== TTPA – Alpha-tocopherol transfer protein in Homo sapiens ==

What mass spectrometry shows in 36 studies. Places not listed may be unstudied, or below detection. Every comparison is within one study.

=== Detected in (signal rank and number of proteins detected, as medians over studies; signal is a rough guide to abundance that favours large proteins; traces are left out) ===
- hepatocytes; rank 840 of 3500 (7 studies, 720 to 1700)
- primary hepatocytes; rank 1400 of 5400 (2 studies, 1100 to 1600)
- liver; rank 1400 of 4700 (19 studies, middle half 1100 to 1600)
- hepatocyte spheroids; rank 1800 of 3200 (3 studies, 1600 to 2200)
- liver spheroids; rank 3000 of 5900 (1 study)
- patient-derived tumoroids; rank 4600 of 6600 (1 study)
- 1321N1 cells; rank 6900 of 11000 (1 study)

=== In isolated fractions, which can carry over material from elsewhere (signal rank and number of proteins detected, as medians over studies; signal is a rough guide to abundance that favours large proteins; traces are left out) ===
- liver, low-speed pellet; rank 1100 of 3600 (1 study)

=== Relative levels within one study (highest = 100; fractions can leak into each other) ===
- SK-BR-3 cells 100, BT-549 cells 46, HCC1954 cells 33, HCC1569 cells 31, down to HCC70 cells 14
- HCC2157 cells 100, BT-549 cells 59, HCC1599 cells 49, MDA-MB-468 cells 46, down to MDA-MB-231 cells 27
- hepatocytes 100, Kupffer cells 9
- 697 cells 100, MHH-CALL-3 cells 87, COG-LL-402h cells 76, RCH-ACV cells 67, down to RPMI-8402 cells 7

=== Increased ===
- fresh-frozen tumour tissue from patients with liver or bile duct cancers; hepatocellular carcinoma vs intrahepatic cholangiocarcinoma on normal liver: 25-fold (n=6)

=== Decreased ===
- 3D spheroids of primary human hepatocytes; serum-free substitute vs fetal bovine serum at seeding, 1 week culture: 1.8-fold (n=4)
- 3D spheroids of primary human hepatocytes; serum-free substitute vs fetal bovine serum at seeding, 2 weeks culture: 1.8-fold (n=4)
- liver tissue from patients with hepatocellular carcinoma; hepatocellular carcinoma tumor vs adjacent non-tumor tissue: 2.5-fold (n=124)
- liver tissue of hepatocellular carcinoma patients; hepatocellular carcinoma tumor vs matched adjacent non-tumor tissue: 4.1-fold (n=8)
- human SW1222 colorectal cancer cells; hypoxia vs normoxia, both at pH 7.4: 1.8-fold (n=3)

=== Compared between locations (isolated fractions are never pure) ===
- Homo sapiens; hepatic stellate cells vs hepatocytes: quantified only in Hepatocytes (n=3)
- Homo sapiens; liver sinusoidal endothelial cells vs hepatocytes: quantified only in Hepatocytes (n=3)